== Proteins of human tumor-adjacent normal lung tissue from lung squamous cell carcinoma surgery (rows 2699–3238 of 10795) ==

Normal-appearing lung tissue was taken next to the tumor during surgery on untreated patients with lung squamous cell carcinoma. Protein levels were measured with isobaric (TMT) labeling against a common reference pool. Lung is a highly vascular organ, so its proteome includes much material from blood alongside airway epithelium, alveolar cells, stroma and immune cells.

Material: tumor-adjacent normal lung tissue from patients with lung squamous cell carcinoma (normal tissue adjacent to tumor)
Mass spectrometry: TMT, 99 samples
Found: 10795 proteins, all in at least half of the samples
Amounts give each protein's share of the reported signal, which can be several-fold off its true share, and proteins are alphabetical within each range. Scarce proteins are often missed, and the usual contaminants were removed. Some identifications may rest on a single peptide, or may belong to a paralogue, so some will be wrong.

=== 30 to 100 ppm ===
AAK1; AASDHPPT; ABCC4; ABCF3; ABHD11; ABR; ACAD9; ACADL; ACADSB; ACOX2; ACSL5; ACSS1; ADA2; ADAMTSL4; ADGRE5; ADPGK.
ADPRH; AFG3L2; AHCYL2; ALDH1A3; ALDH3B1; ALG1; ALPL; AMPD2; AMPD3; ANKRD13A; ANKS1A; ANO6; ANPEP; AOX1; AP3M1; APBB1IP.
APOBEC3C; ARHGAP31; ARHGAP4; ARHGEF12; ARHGEF17; ARMC1; ARMC5; ARPP19; ARRB2; ARSA; ASH2L; ASTN2; ATE1; ATP11A; ATP6V0A2; ATXN10.
BABAM1; BAG1; BAG5; BAIAP2; BOP1; BRCC3; BTD; BZW2; C11orf68; CAAP1; CAMK2G; CAP2; CARMIL1; CASP7; CASP9; CASS4.
CCDC170; CCDC25; CCDC47; CD2BP2; CEBPB; CENPF; CERS2; CFHR1; CFHR2; CFHR3; CFP; CHD4; CIAPIN1; CLASP2; CLEC14A; CLPB.
CNTRL; COA3; COG5; COMMD4; COPG2; COPS7A; COPS8; COQ7; COX7B; CPN1; CPSF1; CPT1A; CRABP2; CRBN; CREG1; CRYBG3.
CSNK2A2; CSTF1; CTNNBL1; CTPS2; CWC15; CYBC1; CYP20A1; DAPK3; DCAF8; DCK; DCTN5; DDA1; DDHD1; DDX23; DERL1; DHX29.
DLG1; DMD; DNAJB6; DNAJC10; DNAJC9; DNAL1; DOCK1; DOCK10; DOCK2; DOCK7; DOCK9; DR1; ECE1; ECHDC3; EGFR; EHBP1L1.
EIF1; EIF2A; EIF2AK4; EIF2B5; ELMO2; EMC2; EMILIN2; EML3; ENDOD1; ENSG00000078808; ENSG00000123243; ENSG00000211594; ENSG00000231475; ENSG00000275183; ENY2; EOGT.
EPB41L5; EPN1; EPN2; EPS8; EPX; ERC1; ERI3; ERLEC1; ETNK2; EXOC3; EXOC6B; F13B; FADD; FAF1; FAF2; FAM107B.
FAM135A; FAM3C; FAM83H; FCN1; FDXR; FEN1; FHL5; FOLR2; FRYL; FTO; FXR2; GABARAP; GALK2; GALNT11; GAR1; GBF1.
GBP4; GCDH; GGA3; GIGYF2; GIT1; GNA11; GNA13; GNG11; GNG2; GNL1; GNPDA2; GOLGA2; GPAM; GTF2F2; GTF3C4; GTPBP1.
GULP1; GYS1; HABP4; HACD3; HBG2; HCK; HINT3; HM13; HMOX1; HMOX2; HS1BP3; HSD17B8; HSPA14; HSPA4L; ICAM3; IFIT2.
IGBP1; IGF2BP3; IGFALS; IGFBP2; IGFBP3; IGHV3-72; IGHV5-10-1; IGKV2D-29; IGKV3-7; IGLV2-8; IGLV4-69; IK; IKBIP; IKZF3; IL33; IL4I1.
ILKAP; IMPACT; INO80; INPP5D; INTS3; IRF2BP1; IRF3; ISG20; ISOC2; ITGB4; ITPR1; ITSN1; JPT2; KANK1; KDM1A; KGD4.
KIT; KPNA1; KPNA6; LAMA2; LAMTOR1; LAMTOR4; LARP1; LCMT1; LETM1; LGALS9; LIG1; LIN7C; LMF1; LMF2; LOXL3; LRCH3.
LSM5; LSS; LZTFL1; MAP1A; MAP2K2; MAP2K3; MAP2K4; MAP3K11; MAPKAPK2; MARK2; MBP; MCEE; MCM2; MCM3; MCM6; MCTS1.
MECR; METTL3; MFAP1; MFAP2; MFN2; MGMT; MIA2; MIDEAS; MIEN1; MIX23; MLF2; MOSPD2; MT2A; MUC5B; MX2; MYO9B.
NAA10; NAA50; NADK2; NAT10; NBAS; NCLN; NDUFA6; NDUFB4; NDUFB5; NDUFB7; NDUFB9; NDUFS7; NDUFV3; NEDD4L; NELFB; NHP2.
NME1; NPC1; NRBP1; NRP1; NT5C2; NUB1; NUBP1; NUDCD1; NUDCD3; NUDT2; NUP107; NUP133; NUP153; NUP160; NUP58; NUP62.
OLFM4; OPLAH; OTULIN; P3H1; PAK4; PALM; PANK4; PAPLN; PARD3; PBRM1; PCM1; PDCD11; PDE12; PDLIM4; PDS5A; PES1.
PGGT1B; PGP; PHF6; PHYHD1; PI4KA; PIK3R1; PKLR; PKN1; PLCB3; PLCB4; PLCG1; PLCG2; PLGRKT; PLIN4; PLRG1; PLS1.
PLSCR4; PLTP; PMPCA; PNPT1; PPHLN1; PPIC; PPP1R11; PPP1R12C; PPP1R21; PPP1R8; PPP2R5D; PPWD1; PREB; PRG4; PRKAB1; PRKACB.
PRKAG1; PRKCB; PRNP; PROCR; PRODH; PRPF4; PRPSAP1; PRRC2A; PRXL2A; PRXL2B; PTGES; PTGES2; PTGFRN; PTPRF; PTTG1IP; PUS10.
PYCR3; PYM1; RAB23; RAB3GAP1; RABEP2; RABGGTA; RAD50; RALBP1; RAPGEF1; RBBP5; RBM15B; RBM17; RDH14; RELB; RER1; RFC3.
RGCC; RGN; RGS10; RIC8A; RING1; RNASET2; RNF114; RPL22; RRAGC; RRP12; RSF1; S100A3; SCAF11; SCARF2; SCLY; SCRIB.
SCYL1; SEC24B; SEL1L; SEPTIN4; SERF2; SETD3; SH3BP1; SHFL; SIPA1; SIRT2; SKIC2; SLC25A20; SLMAP; SMAD4; SMARCD2; SNX4.
SORT1; SPART; SPATS2L; SPECC1; SPTBN2; SPTLC1; SRPRB; SRRM1; SSC5D; STAB1; STAG1; STAG2; STAM2; STARD10; STIM1; STK38.
STK38L; STX3; STX4; STXBP6; SUFU; SUN1; SUPT6H; SYMPK; SYVN1; TACC2; TARDBP; TATDN1; TBC1D15; TBC1D2; TBC1D5; TBCC.
TBK1; TBXAS1; THBD; THBS2; THOC2; TIAL1; TIGAR; TIMM13; TIMM44; TIMM50; TIMP2; TM9SF4; TMCO1; TMED5; TMEM119; TMEM165.
TMEM33; TNFAIP8; TNPO2; TOM1L2; TOMM5; TP53BP2; TP53I11; TPD52; TRA2A; TRAPPC1; TRAPPC6B; TRIM33; TRIP11; TRNT1; TSFM; TSNAX.
TSPO; TTC1; TTC38; TTC39C; TXNRD2; UAP1; UAP1L1; UBAC1; UBE2O; UBL4A; UBL5; UBQLN4; UBXN6; UNC13D; UPF2; UQCRQ.
UROD; USP47; VAV1; VPS16; VPS26B; VPS35L; VPS36; VPS45; VPS53; VSIR; WAPL; WAS; WASL; WDR26; WDR37; WDR44.
WDR77; XAB2; YIPF5; YLPM1; YOD1; YTHDC1; YTHDF2; ZC3H18; ZC3H7B; ZC3HAV1L; ZMAT2; ZZEF1.